Small-molecule content of wild-type Salmonella enterica serovar Typhimurium grown in M9 minimal medium

Wild-type Salmonella enterica serovar Typhimurium was grown in M9 minimal medium at 37 °C to late exponential phase. Cell pellets were extracted with cold acetonitrile–isopropanol–water and analysed by GC-TOF mass spectrometry after methoxyamine and silyl derivatization. This strain is the parent used to study mutants lacking Rid (YjgF/YER057c/UK114) family proteins.

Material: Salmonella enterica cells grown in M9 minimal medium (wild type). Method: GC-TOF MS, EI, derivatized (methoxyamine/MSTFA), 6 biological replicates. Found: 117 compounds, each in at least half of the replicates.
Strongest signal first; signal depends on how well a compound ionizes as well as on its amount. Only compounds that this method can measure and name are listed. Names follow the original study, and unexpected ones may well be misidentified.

| rank | compound |
| --- | --- |
| 1 | Alanine |
| 2 | Valine |
| 3 | Phosphate |
| 4 | Putrescine |
| 5 | Glutamic acid |
| 6 | Pyroglutamic acid |
| 7 | Pyrophosphate |
| 8 | Aspartic acid |
| 9 | 3-Phosphoglyceric acid |
| 10 | Glyceric acid |
| 11 | Mannose 6-phosphate |
| 12 | Uracil |
| 13 | Proline |
| 14 | Ribose |
| 15 | Malic acid |
| 16 | Ethanolamine |
| 17 | Hypoxanthine |
| 18 | AMP |
| 19 | Palmitic acid |
| 20 | Fumaric acid |
| 21 | Glycerol 3-phosphate |
| 22 | Succinic acid |
| 23 | Tyrosine |
| 24 | Glycine |
| 25 | Leucine |
| 26 | Myristic acid |
| 27 | Thymine |
| 28 | Guanine |
| 29 | Pelargonic acid |
| 30 | Isoleucine |
| 31 | Glucose 6-phosphate |
| 32 | Nicotinic acid |
| 33 | Inosine |
| 34 | Phosphoethanolamine |
| 35 | Palmitoleic acid |
| 36 | Serine |
| 37 | Guanosine |
| 38 | Threonine |
| 39 | Lactic acid |
| 40 | Pyruvic acid |
| 41 | CMP |
| 42 | Adenine |
| 43 | Cysteinylglycine |
| 44 | Fructose 6-phosphate |
| 45 | Ornithine |
| 46 | Glycolic acid |
| 47 | Oleic acid |
| 48 | Lauric acid |
| 49 | Adenosine |
| 50 | Glutamine |
| 51 | Fructose 1-phosphate |
| 52 | Tryptophan |
| 53 | Benzoic acid |
| 54 | Methionine |
| 55 | Mannose |
| 56 | Lysine |
| 57 | N-Methylalanine |
| 58 | Phenylalanine |
| 59 | Hexose 6-phosphate |
| 60 | p-Cresol |
| 61 | 6-Deoxyglucose |
| 62 | Citric acid |
| 63 | Inosine monophosphate |
| 64 | TMP |
| 65 | Pentadecanoic acid |
| 66 | Heptadecanoic acid |
| 67 | Glucose 1-phosphate |
| 68 | Ala-Ala |
| 69 | UDP-glucuronic acid |
| 70 | Arachidic acid |
| 71 | beta-Alanine |
| 72 | Spermidine |
| 73 | Thymidine |
| 74 | Nicotinamide |
| 75 | Norleucine |
| 76 | Xylulose |
| 77 | MG 16:0 |
| 78 | Glucose |
| 79 | Shikimic acid |
| 80 | Cysteine |
| 81 | Ethyl succinate |
| 82 | Cyclohexylamine |
| 83 | Ethanolamine phosphate |
| 84 | Ribose 5-phosphate |
| 85 | MG 18:0 |
| 86 | Glutathione |
| 87 | Levoglucosan |
| 88 | Homoserine |
| 89 | Maltose |
| 90 | 1,5-Anhydroglucitol |
| 91 | Methyl galactoside |
| 92 | Fructose |
| 93 | Hydroxycarbamic acid |
| 94 | Octanol |
| 95 | Bisphosphoglyceric acid |
| 96 | 2-Hydroxybutyric acid |
| 97 | Capric acid |
| 98 | Galactose 6-phosphate |
| 99 | 2-Hydroxyglutaric acid |
| 100 | Aminomalonic acid |
| 101 | Citramalic acid |
| 102 | Xanthine |
| 103 | 1,6-Anhydro-D-galactose or 3,6-Anhydrogalactose |
| 104 | Maltotriose |
| 105 | Oxalic acid |
| 106 | 2-Isopropylmalic acid |
| 107 | Sucrose |
| 108 | O-Acetylserine |
| 109 | 4-Hydroxybenzoic acid |
| 110 | Xylose |
| 111 | Hexose |
| 112 | 3-Hydroxypalmitic acid |
| 113 | Gluconic acid |
| 114 | UDP-N-acetylglucosamine |
| 115 | Pantothenic acid |
| 116 | Phenylacetic acid |
| 117 | 4-Hydroxyphenylacetic acid |

Pyroglutamic acid partly arises from glutamine and glutamate during derivatization.